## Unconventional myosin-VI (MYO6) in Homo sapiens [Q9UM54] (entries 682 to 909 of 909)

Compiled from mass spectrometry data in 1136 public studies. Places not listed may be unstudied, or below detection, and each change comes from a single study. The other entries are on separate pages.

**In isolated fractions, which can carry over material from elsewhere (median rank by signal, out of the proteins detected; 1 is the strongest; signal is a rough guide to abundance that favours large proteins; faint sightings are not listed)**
HEK293 cells, exported nanoparticle-condensate complexes — #710 of 2500 (1 study)
16HBE14o- cells, microvesicles — #960 of 3800 (1 study)
fetal cortex cerebroids, cellular CHAPS-soluble fraction — #810 of 2700 (1 study)
white matter, extracellular vesicles — #940 of 3500 (1 study)
IMR-90 cells, insoluble fraction — #1400 of 7300 (1 study)
engineered vascular tissue, ECM-enriched extract (guanidine) — #1500 of 7800 (1 study)
HCT116 cells, nucleus — #980 of 3500 (3 studies, 310 to 1200)
retina, RIPA buffer extract — #1100 of 4600 (1 study)
MDA-MB-231 cells, nucleus — #1200 of 4600 (1 study)
fibroblasts, nucleus (Homo sapiens with Murine respirovirus) — #1400 of 6600 (1 study)
fibroblasts, nucleus — #1500 of 6600 (1 study)
retina, lysis buffer extract — #1200 of 4400 (1 study)
A549 cells, early endosomes (Homo sapiens with Influenza A virus) — #1600 of 7400 (1 study)
IMR-5 cells, plasma membrane — #1300 of 4500 (1 study)
glioblastoma cells, mitochondria-associated membranes — #1900 of 7500 (1 study)
engineered vascular tissue, soluble extract — #2300 of 8100 (1 study)

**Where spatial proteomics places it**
cytosol — U2OS cells, NCI-H2009 cells, A549 cells
cytoplasm — MRC-5 cells, fibroblasts
plasma membrane (UniProt gives Golgi and nucleus) — MRC-5 cells, fibroblasts

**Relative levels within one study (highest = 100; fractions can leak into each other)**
prostate cancer cell lines 100, breast cancer cell lines 71, biliary tract cancer cell lines 70, urinary tract cancer cells 68, down to haematopoietic and lymphoid cancer cell lines 20
HBMEC/ciB cells plasma membrane 100, hCMEC/D3 cells plasma membrane 77, HBMEC/ciB cells crude membranes 54, hCMEC/D3 cells crude membranes 43
HCC70 cells 100, MCF7 cells 97, HCC1954 cells 72, LCC2 cells 68, down to BT-549 cells 34
HCC1419 cells 100, MCF7 cells 89, HCC1143 cells 86, T47D cells 52, down to CAL-51 cells 26
hepatocytes 100, liver sinusoidal endothelial cells 97, hepatic stellate cells 81, Kupffer cells 10
HT-29 cells 100, induced pluripotent stem cells 24, RKO cells 18
embryoid bodies 100, foreskin fibroblasts 56, embryonic stem cells 47
KOPN-8 cells cell surface 100, EBV B lymphoblastoid cells cell surface 4, TOM-1 cells cell surface 2
THP-1 cells 100, SD-1 cells 88, ML-2 cells 12, SET-2 cells 11, down to UT-7 cells 1
SK-MEL-1 cells 100, G-361 cells 57, A375 cells 50, RPMI-7951 cells 34, down to SK-MEL-3 cells 19
KOPN-8 cells 100, COG-LL-356h cells 30, NALM-16 cells 27, MOLT-14 cells 23, down to COG-LL-394h cells 1
COR-L24 cells 100, KYSE-270 cells 6, SU.86.86 cells 5, TT cells 4
MKN cells 100, NUGC cells 4, HFE cells 1
fractions of trophectoderm stem cells: extracellular vesicles 100, nanovesicles 60, whole 22
HCT116 cells 100, RPE1 cells 78, HEK293T cells 62, U2OS cells 58
PLC/PRF/5 cells 100, HuH-1 cells 57, Huh7 cells 35, SNU-182 cells 32, down to SNU-387 cells 2
MCF7 cells 100, A431 cells 90, LPS141 cells 41, BLM cells 38, down to K562 cells 10
Panc 10.05 cells 100, HPAC cells 86, PANC-1 cells 82, AsPC-1 cells 51, down to SW1990 cells 15
LNCaP cells 100, HEK293 cells 12, MCF7 cells 12, GAMG cells 11, down to Jurkat cells 1
PLC/PRF/5 cells 100, HuH-1 cells 58, Huh7 cells 35, SNU-182 cells 32, down to SNU-387 cells 2
astrocytes 100, GIN31 cells 91, GIN8 cells 43
astrocytes membranes 100, GIN31 cells membranes 86, GIN8 cells membranes 74, GIN28 cells membranes 42
PANC-1 cells 100, PANC-1 and stellate cell co-culture 89, pancreatic stellate cells 45
OVSAHO cells 100, SK-OV-3 cells 54, JHOC-5 cells 51, ES-2 cells 51, down to IGROV1 cells 33
K562 cells 100, NOMO-1 cells 79, MOLM-16 cells 7
terminal ileum 100, proximal colon 48, distal colon 46
fractions of HEK293T cells: microsomes 100, whole 54, REEP5-positive ER membrane vesicles 50
fractions of HEK293T cells: microsomes 100, SEC61b-positive ER membrane vesicles 71, whole 51
fractions of MDA-MB-231 cells: motile vesicles 100, blebbisomes 85, small extracellular vesicles 36, large extracellular vesicles 35

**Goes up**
6 Gy irradiation (48 h) vs untreated, in PBRM1 knockout cells, in human 1BR3-hTERT immortalized fibroblasts: 1.4-fold (n=2)
22Rv1 prostate cancer cells vs benign RWPE-1 cells, both in MEM, in human 22Rv1 prostate cancer cells vs human RWPE-1 benign prostate epithelial cells: 1.7-fold (n=3)
gefitinib (48 h) vs untreated, both with BCL6 siRNA, in human A431 epidermoid carcinoma cells: 1.3-fold (n=3)
bleomycin (60 ug/mL, 72 h) vs DMSO control, in human A549 lung adenocarcinoma cells: 1.7-fold (n=5)
doxycycline-induced EWSR1-FLI1 knockdown vs untreated, in human A673 Ewing sarcoma cells with doxycycline-inducible EWSR1-FLI1 shRNA: 1.7-fold (n=3)
osteogenic induction for 14 days vs growth medium (day 0), mock control cells, in human ASC/TERT1 adipose-derived mesenchymal stem cells carrying an empty vector: 1.5-fold (n=3)
osteogenic induction for 14 days vs growth medium (day 0), control shRNA cells, in human ASC/TERT1 adipose-derived mesenchymal stem cells carrying a control shRNA vector: 1.5-fold (n=3)
EBV infection (7 days) vs uninfected, in primary B cells isolated from human peripheral blood and cultured: 2.4-fold (n=3)
EBV infection (14 days) vs uninfected, in primary B cells isolated from human peripheral blood and cultured: 4.9-fold (n=3)
EBV infection (28 days) vs uninfected, in primary B cells isolated from human peripheral blood and cultured: 22-fold (n=3)
adipogenic differentiation (14 days) vs undifferentiated, in human bone marrow-derived mesenchymal stromal cells expanded in culture: 1.8-fold (n=5)
triple-negative breast tumor vs matched adjacent non-tumor tissue, in surgically resected breast tissue from patients with triple-negative breast cancer: 1.9-fold (n=9)
primary colorectal cancer tumour vs normal colon tissue, in formalin-fixed paraffin-embedded tissue from colorectal cancer patients: 1.8-fold (n=16)
cortical organoids (IDMA medium) vs undifferentiated iPSCs, in 10-week cortical organoids differentiated from human induced pluripotent stem cells vs human induced pluripotent stem cells (UCLiOO017-A-1 line): 1.9-fold (n=3)
cortical organoids (BrainPhys medium) vs undifferentiated iPSCs, in 10-week cortical organoids differentiated from human induced pluripotent stem cells vs human induced pluripotent stem cells (UCLiOO017-A-1 line): 1.7-fold (n=3)
14 days of differentiation (PBS) vs undifferentiated, in human neural stem cells differentiated in culture for 14 days vs human neural stem cells in culture: 1.8-fold (n=3)
60 days of differentiation vs undifferentiated stem cells, in human neocortex-derived neuroepithelial stem cell cultures: 1.8-fold (n=3)
90 days of differentiation vs undifferentiated stem cells, in human neocortex-derived neuroepithelial stem cell cultures: 1.8-fold (n=3)
embryoid body differentiation vs undifferentiated stem cells, in embryoid bodies differentiated from human H9 embryonic stem cells vs human H9 embryonic stem cells: 1.4-fold (n=3)
embryoid body differentiation vs undifferentiated stem cells, in embryoid bodies differentiated from human HS980 embryonic stem cells vs human HS980 embryonic stem cells: 2.1-fold (n=3)
5 µM FRB44 vs untreated, in patient-derived GNS166 glioma stem cells cultured as adherent neural stem cell cultures: 1.9-fold (n=4)
5 µM FRB56 vs untreated, in patient-derived GNS166 glioma stem cells cultured as adherent neural stem cell cultures: 1.7-fold (n=4)
YRDC knockdown vs control knockdown, both in high threonine medium, in human GSC456 glioblastoma stem cells: 1.4-fold (n=4)
BRG1 knockout after 8 months vs early time point, in human HCT116 colorectal cancer cells: 2.8-fold (n=2)
COX6B1 knockout vs wild type, in human HEK293 cells: 1.5-fold (n=3)
SDHA knockout vs control, in human HEK293 cells: 1.6-fold (n=3)
HNF4A DNA-binding domain deletion vs wild type, at day 9, in hepatic progenitor cells (day 9 of differentiation) derived from human embryonic stem cells: 1.6-fold (n=4)
miR-940 overexpression vs control pre-miR transfection, in human HT-1080 fibrosarcoma cells: 1.8-fold (n=4)
PSTK knockout vs wild type, in human HT-1080 cells: 1.6-fold (n=5)
PSTK knockout vs wild type, both treated with BSO, in human HT-1080 cells: 1.6-fold (n=5)
25 µM mitragynine (24 h) vs DMSO vehicle, in human HT-29 colorectal adenocarcinoma cells: 1.6-fold (n=5)
ionizing radiation-induced senescence vs proliferating cells, in human hTERT RPE-1 retinal pigment epithelial cells: 1.9-fold (n=4)
replicative senescent vs proliferative, in NP-40-soluble fraction of human IMR90 lung fibroblasts: 1.6-fold (n=4)
induced hepatocytes vs iPSCs, both control, in induced hepatocytes differentiated from human iPSCs in culture vs human induced pluripotent stem cells: 2.6-fold (n=5)
Ngn2-induced neurons (18 days) vs hiPSCs, in human hiPSC-derived Ngn2-induced neurons vs human hiPSCs: 3.1-fold (n=2)
day 1 vs day 0 of neuronal differentiation, in H9 human embryonic stem cells differentiating into induced neurons by NGN2 induction: 2-fold (n=2)
day 2 vs day 0 of neuronal differentiation, in H9 human embryonic stem cells differentiating into induced neurons by NGN2 induction: 3.2-fold (n=2)
day 4 vs day 0 of neuronal differentiation, in H9 human embryonic stem cells differentiating into induced neurons by NGN2 induction: 3.8-fold (n=2)
day 6 vs day 0 of neuronal differentiation, in H9 human embryonic stem cells differentiating into induced neurons by NGN2 induction: 3.7-fold (n=2); this study has 3 more such comparisons
9 days of differentiation vs undifferentiated iPSCs, in human iPSC-derived NGN2-induced glial-free excitatory neurons (igNeurons) differentiated from iPSCs: 5.1-fold (n=3)
ATG12 knockout vs wild type, in human H9 embryonic stem cell-derived induced neurons at day 20 of differentiation: 1.3-fold (n=4)
day 7 of neuronal induction vs undifferentiated iPSCs, in human iPSC-derived cells carrying doxycycline-inducible NGN2, cultured feeder-free: 5.2-fold (n=3)
day 14 of neuronal induction vs undifferentiated iPSCs, in human iPSC-derived cells carrying doxycycline-inducible NGN2, cultured feeder-free: 4.1-fold (n=3)
pro-fibrotic conditions (no bFGF, higher seeding density) vs control (bFGF), in decellularized extracellular matrix deposited by iPSC-derived cardiac fibroblasts: 2-fold (n=3)
day 17 of differentiation vs day 0, in human induced pluripotent stem cells differentiated into keratinocytes in culture: 3.3-fold (n=5)
day 3 of neuronal differentiation vs undifferentiated iPSCs, in human KOLF2.1J iPSCs differentiated into neurons in culture: 2.6-fold (n=5)
day 7 of neuronal differentiation vs undifferentiated iPSCs, in human KOLF2.1J iPSCs differentiated into neurons in culture: 4.5-fold (n=5)
day 10 of neuronal differentiation vs undifferentiated iPSCs, in human KOLF2.1J iPSCs differentiated into neurons in culture: 3.9-fold (n=5)
day 14 of neuronal differentiation vs undifferentiated iPSCs, in human KOLF2.1J iPSCs differentiated into neurons in culture: 2.8-fold (n=5)
day 21 of neuronal differentiation vs undifferentiated iPSCs, in human KOLF2.1J iPSCs differentiated into neurons in culture: 1.8-fold (n=5)
day 1 vs day 0 of doxycycline-induced NGN3 differentiation, in human NGN3-inducible iPSC-derived neurons (NGN3m line) differentiated in culture: 1.6-fold (n=3)
day 3 vs day 0 of doxycycline-induced NGN3 differentiation, in human NGN3-inducible iPSC-derived neurons (NGN3m line) differentiated in culture: 2.5-fold (n=3)
day 5 vs day 0 of doxycycline-induced NGN3 differentiation, in human NGN3-inducible iPSC-derived neurons (NGN3m line) differentiated in culture: 3.1-fold (n=3)
day 9 of differentiation vs day 0 iPSCs, in human Ff-I01 iPSCs differentiated into hepatocyte-like cells in 2D culture: 1.8-fold (n=3)
day 11 of differentiation vs day 0 iPSCs, in human Ff-I01 iPSCs differentiated into hepatocyte-like cells in 2D culture: 2.2-fold (n=3)
day 13 of differentiation vs day 0 iPSCs, in human Ff-I01 iPSCs differentiated into hepatocyte-like cells in 2D culture: 2.8-fold (n=3)
day 17 of differentiation vs day 0 iPSCs, in human Ff-I01 iPSCs differentiated into hepatocyte-like cells in 2D culture: 3.5-fold (n=2)
day 21 of differentiation vs day 0 iPSCs, in human Ff-I01 iPSCs differentiated into hepatocyte-like cells in 2D culture: 3.8-fold (n=3)
basal-out suspension culture vs Matrigel culture, both in differentiation medium for 6 days, in human jejunal enteroids derived from adult stem cells: 2.3-fold (n=4)
apical-out suspension culture vs Matrigel culture, both in differentiation medium for 6 days, in human jejunal enteroids derived from adult stem cells: 2.9-fold (n=4)
10-fold excess cysteine vs complete medium (24 h), in human K562 cells: 2-fold (n=4)
differentiation day 1 (24 h) vs proliferating myoblasts (day -1), in immortalized human KM155C25 skeletal muscle satellite cells: 1.3-fold (n=3)
differentiation day 2 (48 h) vs proliferating myoblasts (day -1), in immortalized human KM155C25 skeletal muscle satellite cells: 1.4-fold (n=3)
hepatocellular carcinoma tumor vs adjacent non-tumor tissue, in liver tissue from patients with hepatocellular carcinoma: 1.8-fold (n=124)
severe alcohol-related hepatitis vs healthy liver, in RIPA-soluble protein fraction of human liver tissue: 1.6-fold (n=11)
LNCaP prostate cancer cells vs benign RWPE-1 cells, both in MEM, in human LNCaP prostate cancer cells vs human RWPE-1 benign prostate epithelial cells: 3.9-fold (n=3)
day 15 of differentiation vs day 0, wild type, in human LUHMES cells differentiated towards neurons in culture: 5.8-fold (n=3)
fibrotic uninvolved airways vs non-fibrotic control airways, in airway cells laser-microdissected from human lung tissue sections: 1.5-fold (n=6)
fibrotic honeycomb airways vs non-fibrotic control airways, in airway cells laser-microdissected from human lung tissue sections: 1.9-fold (n=6)
lung adenocarcinoma vs squamous cell carcinoma, in formalin-fixed paraffin-embedded non-small cell lung cancer tissue: 2-fold (n=14)
long-term estrogen-deprived (LTED) vs parental, both serum-starved and unstimulated, in human MCF7 breast cancer cells: 2.4-fold (n=3)
long-term estrogen-deprived (LTED) cells in their own estrogen-free medium vs parental cells in normal medium, in human MCF7 breast cancer cells: 2.2-fold (n=3)
tamoxifen-resistant (TAMR) cells with 4-hydroxytamoxifen vs parental cells in normal medium, in human MCF7 breast cancer cells: 1.6-fold (n=3)
long-term estrogen deprivation vs parental regular medium, in human MCF7 breast cancer cells: 2.1-fold (n=3)
palbociclib (7 days) vs DMSO, in serum-containing medium, in human MDA-MB-231 breast cancer cells: 1.7-fold (n=2)
palbociclib (7 days) vs DMSO, serum-free medium for the last 24 h, in human MDA-MB-231 breast cancer cells: 1.4-fold (n=3)
MDA-MB-231 triple-negative breast cancer cells vs non-tumorigenic MCF-10A cells, in human MDA-MB-231 breast cancer cells vs human MCF-10A breast epithelial cells: 2.8-fold (n=9)
radioresistant vs parental (radiosensitive), in human MDA-MB-231 triple-negative breast cancer cells: 1.7-fold (n=3)
CAF-induced MDSC vs immature dendritic cells, in monocyte-derived myeloid cells from healthy human blood donors: quantified only in CAF-induced MDSC (n=3)
day 21 neural stem cells vs day 0 iPSCs, in 3D neural stem cell spheroids derived from human SBAD2 iPSCs by neural induction vs human SBAD2 induced pluripotent stem cells: 5.4-fold (n=5)
acinar cell carcinoma vs normal, in formalin-fixed paraffin-embedded pancreas tissue from people: 1.7-fold (n=9)
pancreatoblastoma vs normal, in formalin-fixed paraffin-embedded pancreas tissue from people: 2.3-fold (n=9)
pancreatic ductal adenocarcinoma vs normal, in formalin-fixed paraffin-embedded pancreas tissue from people: 1.7-fold (n=9)
5 uM brequinar (7 days) vs DMSO, in human PaTu-8902 pancreatic cancer cells: 1.3-fold (n=3)
doxycycline-induced EWSR1-FLI1 knockdown vs untreated, in human POE Ewing sarcoma cells with doxycycline-inducible EWSR1-FLI1 shRNA: 2.1-fold (n=3)
doxycycline-induced EWSR1-FLI1 knockdown vs untreated, in human RD-ES Ewing sarcoma cells with doxycycline-inducible EWSR1-FLI1 shRNA: 2.3-fold (n=3)
day 3 vs day 0 of neuronal induction, 2D culture, in human ReNcell neural stem cells differentiated into neurons: 1.8-fold (n=2)
day 8 vs day 0 of neuronal induction, 2D culture, in human ReNcell neural stem cells differentiated into neurons: 2.3-fold (n=2)
day 18 vs day 0 of neuronal induction, 2D culture, in human ReNcell neural stem cells differentiated into neurons: 2.3-fold (n=2)
day 3 vs day 0 of neuronal induction, 3D culture, in human ReNcell neural stem cells differentiated into neurons: 1.6-fold (n=2); this study has 2 more such comparisons
differentiated vs undifferentiated, wild type, in human SH-SY5Y neuroblastoma cells: 1.7-fold (n=3)
FT671 vs DMSO, undifferentiated, in human SH-SY5Y neuroblastoma cells: 2.3-fold (n=3)
retinoic acid then retinoic acid plus TPA in 10% FBS for 6 days vs undifferentiated, in human SH-SY5Y neuroblastoma cells: 2.6-fold (n=3)
retinoic acid then retinoic acid plus TPA in 3% FBS for 6 days vs undifferentiated, in human SH-SY5Y neuroblastoma cells: 1.8-fold (n=3)
semantic dementia vs non-demented controls, in laser-microdissected grey matter of temporal cortex from human post-mortem brain: 1.6-fold (n=22)
20 nm ammonium gold nanoparticles (15 µg/mL, 24 h) vs untreated, in undifferentiated human THP-1 monocytic cells: 1.5-fold (n=3)
TNF plus cycloheximide (4 h) vs before treatment, in culture supernatant of human THP-1 cells: 1.6-fold (n=4)
TNF plus cycloheximide (24 h) vs before treatment, in culture supernatant of human THP-1 cells: 1.6-fold (n=4)
PMA-differentiated M0 macrophages vs undifferentiated THP-1 monocytes, in PMA-differentiated human THP-1 macrophages vs human THP-1 cells: 2.5-fold (n=3)
2% DMSO vs N2B27 medium without DMSO, in human naive pluripotent stem cells differentiated in 2D culture toward trophectoderm: 1.6-fold
Nutlin-3a (24 h) vs DMSO, in parental cells, in human U2OS osteosarcoma cells: 1.6-fold (n=10)
Nutlin-3a (24 h) vs DMSO, in RFX7 knock-out cells, in human U2OS osteosarcoma cells: 1.6-fold (n=10)
H2O2 (5 min) vs untreated, in chromatin fraction of human U2OS cells: 1.9-fold (n=4)
H2O2 (20 min) vs untreated, in chromatin fraction of human U2OS cells: 2.4-fold (n=4)
H2O2 (60 min) vs untreated, in chromatin fraction of human U2OS cells: 2.4-fold (n=4)
aging vs control, in human WI-38 fibroblast cells: 1.6-fold

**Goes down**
term vs second trimester gestation, in extracellular vesicles isolated from human amniotic fluid: 1.9-fold (n=6)
BT-549 triple-negative breast cancer cells vs non-tumorigenic MCF-10A cells, in human BT-549 breast cancer cells vs human MCF-10A breast epithelial cells: 4.5-fold (n=9)
Plasmax vs DMEM culture medium, in human CRL-1620 brain cancer cells: quantified only in DMEM (n=3)
3D bioreactor vs 2D plate culture, exomeres, in conditioned medium of human DiFi colorectal cancer cells: quantified only in Exomere 2D (n=3)
STIL vs FOXJ1-negative epithelium, in laser-microdissected epithelial cells from human fallopian tube lesions and high-grade serous carcinoma: 2-fold (n=8)
cysteine-free medium vs complete medium (24 h), in human HEK293T cells: 1.7-fold (n=4)
HNF4A DNA-binding domain deletion vs wild type, at day 16, in immature hepatocytes (day 16 of differentiation) derived from human embryonic stem cells: 4.8-fold (n=4)
DMAG-17 (3 days) vs untreated, in proliferative early-passage human IMR90 lung fibroblasts: 1.7-fold (n=3)
day 15 vs day 9 of differentiation, in human iPSC-derived NGN2-induced glial-free excitatory neurons (igNeurons) differentiated from iPSCs: 2.2-fold (n=3)
day 40 neurons vs undifferentiated iPSCs, in human iPSC-derived NGN2-induced glial-free excitatory neurons (igNeurons) differentiated from iPSCs: quantified only in iPSC day 0 (n=3)
Crohn's disease vs healthy control, in intestinal biopsies (ileum or colon) from newly diagnosed, treatment-naive patients and healthy controls: 1.9-fold (n=67)
day 60 vs day 5 of maturation, wild type, in human iPSC-derived cardiomyocytes: 3.1-fold (n=3)
day 60 vs day 5 of maturation, cTnC D65A mutant, in human iPSC-derived cardiomyocytes: 2.4-fold (n=3)
passage 0 vs day 17 of differentiation, in human induced pluripotent stem cells differentiated into keratinocytes in culture: 2.2-fold (n=5)
chronic BRAF-inhibitor resistant vs parental, both DMSO-treated, in human K029A melanoma cells: 1.5-fold (n=3)
day 34 vs day 22 of differentiation, in kidney organoids differentiated from human induced pluripotent stem cells: 1.6-fold (n=3)
hepatocellular carcinoma vs intrahepatic cholangiocarcinoma on normal liver, in fresh-frozen tumour tissue from patients with liver or bile duct cancers: 4-fold (n=6)
HOTAIRM1 shRNA knockdown vs non-target shRNA, in human LN-229 glioblastoma cells stably expressing shRNA: 3.6-fold (n=4)
squamous cell carcinoma vs adenocarcinoma, in early-stage non-small cell lung cancer tumours: 1.6-fold (n=32)
PC3 prostate cancer cells vs benign RWPE-1 cells, both in MEM, in human PC3 prostate cancer cells vs human RWPE-1 benign prostate epithelial cells: 3.2-fold (n=3)
STAU1 knockdown vs control, in human RD embryonal rhabdomyosarcoma cells: 2.3-fold (n=3)
KSFM vs MEM culture medium in RWPE-1 cells, in human RWPE-1 benign prostate epithelial cells: 2.1-fold (n=3)
7 days after wounding vs 1 day after wounding, in full-thickness skin biopsies from leg wounds of healthy older adults: 1.4-fold (n=14)
day 90 vs day 60, in intact dorsal forebrain-enriched telencephalic organoids grown from human H9 embryonic stem cells: 1.3-fold (n=3)
etoposide-resistant WERI-ETOR vs parental WERI-RB1, in human WERI-RB1 retinoblastoma cells: 1.6-fold (n=5)

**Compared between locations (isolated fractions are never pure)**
late vs early endosomes, infected without amphotericin B, in Homo sapiens A549 cells: 2.3-fold lower (n=3)
blood outgrowth endothelial cells vs umbilical vein endothelial cells, both untreated, in Homo sapiens: 2.1-fold higher (n=3)
density fraction 4 (endo-lysosomal-enriched EVs) vs fraction 1 (plasma membrane-enriched EVs), in extracellular vesicles isolated by density gradient from postmortem brain tissue of individuals with Alzheimer's disease: 1.5-fold higher (n=8)
immune-enriched vs tumor-enriched cellular neighborhood, in archival FFPE triple-negative breast cancer tissue, laser-microdissected cellular neighborhoods: 2-fold lower (n=4)
nucleus vs cytosol, resting cells, in Homo sapiens CD4+ T cells: 2.2-fold lower (n=3)
membrane/organelle fraction vs cytosol, resting cells, in Homo sapiens CD4+ T cells: 2.9-fold lower (n=3)
nucleus vs cytoplasm in mock-infected cells, in Homo sapiens cultured cells: 1.9-fold lower (n=4)
cultured fibroblasts vs cultured keratinocytes, in Homo sapiens: 4.2-fold lower (n=5)
supermeres vs extracellular vesicle pellet, 2D culture, in conditioned medium of human DiFi colorectal cancer cells: 9.4-fold lower (n=3)
exomeres vs extracellular vesicle pellet, 3D culture, in conditioned medium of human DiFi colorectal cancer cells: quantified only in EV pellet 3D (n=3)
supermeres vs extracellular vesicle pellet, 3D culture, in conditioned medium of human DiFi colorectal cancer cells: quantified only in EV pellet 3D (n=3)
heavy EVs vs small EVs, in conditioned medium of human DiFi colorectal cancer cells grown in a 3D hollow-fiber bioreactor: 8.6-fold lower (n=4)
non-vesicular fraction vs small EVs, in conditioned medium of human DiFi colorectal cancer cells grown in a 3D hollow-fiber bioreactor: quantified only in Small EVs (n=4)
epithelium overlying fibroblastic foci vs IPF alveoli, in laser-capture microdissected formalin-fixed lung tissue from humans: 5.1-fold higher (n=11)
fibroblasts vs iPSCs, in Homo sapiens: 1.6-fold higher (n=3)
nuclear vs cytoplasmic fraction, mock-infected, in Homo sapiens foreskin fibroblasts: 5.5-fold higher (n=3)
plasma membrane vs crude membrane in HBMEC/ciB cells, in Homo sapiens HBMEC/ciB cells: 1.7-fold higher (n=3)
plasma membrane vs crude membrane in hCMEC/D3 cells, in Homo sapiens hCMEC/D3 cells: 1.7-fold higher (n=3)
nuclear fraction vs cytoplasmic fraction, in Homo sapiens HEK293F cells: 2.5-fold lower (n=4)
microsomes vs cell lysate, in human HEK293T cells expressing cleavable epitope-tagged SEC61b: 1.8-fold higher (n=3)
HT-29 cells vs iPSCs, in Homo sapiens: 4.2-fold higher (n=3)
HUVECs vs iPSCs, in Homo sapiens: 2.2-fold higher (n=3)
neurites vs somata, wild-type ZNF804A, in Homo sapiens iPSC-derived cortical neurons: 2-fold higher (n=5)
KURAMOCHI vs OVSAHO cells, in Homo sapiens: 2.3-fold lower (n=6)
blood vessels vs alveoli, in laser-microdissected formalin-fixed paraffin-embedded lung sections from people with idiopathic pulmonary fibrosis: 1.8-fold lower (n=3)
MCF-7 vs HEK293 cells, in Homo sapiens: 1.6-fold higher (n=3)
MoVes vs small EVs, in extracellular vesicles from human MDA-MB-231 breast cancer cells: 2.8-fold higher (n=3)
nucleus vs whole cell input, in human neural stem cells: 1.6-fold higher (n=4)
stroma vs tumor epithelium, in Homo sapiens: 5.9-fold lower (n=15)
RKO cells vs iPSCs, in Homo sapiens: 1.3-fold lower (n=3)
small extracellular vesicles vs cell lysate, in human SW480 colorectal cancer cells: 7.7-fold higher (n=3)
large extracellular vesicles vs cell lysate, in human SW480 colorectal cancer cells: 11-fold higher (n=3)
small membrane-bound remnants vs cell lysate, in human SW480 colorectal cancer cells: 17-fold higher (n=3)
small extracellular vesicles vs cell lysate, in human SW620 colorectal cancer cells: 53-fold higher (n=3)
large extracellular vesicles vs cell lysate, in human SW620 colorectal cancer cells: 46-fold higher (n=3)
small membrane-bound remnants vs cell lysate, in human SW620 colorectal cancer cells: 34-fold higher (n=3)
extruded nanovesicles vs whole cell lysate, in Homo sapiens trophectoderm stem cells: 2.3-fold higher (n=5)
extracellular vesicles vs whole cell lysate, in Homo sapiens trophectoderm stem cells: 4.5-fold higher (n=6)

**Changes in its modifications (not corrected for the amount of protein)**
K1076 ubiquitylation (GlyGly on lysine) (Q9UM54): atrial fibrillation vs sinus rhythm, in left atrial appendage tissue of patients undergoing cardiac valve surgery: 1.7-fold higher (n=3)
K564 acetylation (Q9UM54): MS-275 (3 µM, 24 h) vs untreated, in human HAP1 cells: 1.5-fold higher (n=3)
K646 acetylation (Q9UM54): MS-275 (3 µM, 24 h) vs untreated, in human HAP1 cells: 1.4-fold higher (n=3)
S267 phosphorylation (Q9UM54): 10% serum (10 min) vs untreated, in human MIA PaCa-2 cells: 78-fold higher (n=4)
S997 phosphorylation (Q9UM54): lapatinib (24 h) vs DMSO, in human OE19 oesophageal adenocarcinoma cells: 9.6-fold higher (n=3)
T405 phosphorylation (Q9UM54): 10% serum (10 min) vs untreated, in human ML-1 cells: 2.1-fold higher (n=4)
T405 phosphorylation (Q9UM54): GLP-1 (100 nM) vs buffer with 10 mM glucose, in human pancreatic islets from an organ donor: 13-fold lower (n=4)
T405 phosphorylation (Q9UM54): differentiated adipocytes (solvent) vs preadipocytes, in differentiated human SGBS adipocytes at day 12 vs human SGBS preadipocytes: quantified only in solvent (n=4)
T405 phosphorylation (Q9UM54): LB-100 (4 µM, 12 h) vs untreated, in human SW-480 colorectal adenocarcinoma cells: 3.2-fold higher (n=4)
T558 phosphorylation (Q9UM54): vvDD-IL2 vaccinia virus infection vs mock, in human PANC-1 pancreatic carcinoma cells: 1.7-fold lower (n=4)
Y1121 phosphorylation (Q9UM54): regorafenib, selumetinib, vemurafenib and GDC-0994 combination vs vehicle, in human SW620 colorectal carcinoma cells: 1.6-fold lower (n=2)